**CLP protease regulatory subunit CLPX3, mitochondrial (CLPX3) in Arabidopsis thaliana**

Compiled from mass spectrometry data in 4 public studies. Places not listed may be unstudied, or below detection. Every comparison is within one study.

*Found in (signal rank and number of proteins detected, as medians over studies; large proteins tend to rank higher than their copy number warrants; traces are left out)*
root | rank 3000 of 4800 (1 study)

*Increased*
imbibed (48 h) vs after-ripened seeds, monosomal fraction, in seeds of Arabidopsis thaliana accession Cvi-0: 3.3× (n=3)

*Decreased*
carbon starvation vs control with carbon, in atg5 knockout, in Arabidopsis thaliana plants: 3.2× (n=4)

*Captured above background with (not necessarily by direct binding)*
mtIF3-HA pull-down vs wild-type control pull-down, in anti-HA pull-downs from mitochondria purified from Arabidopsis thaliana: quantified only in mtIF3-HA (n=2)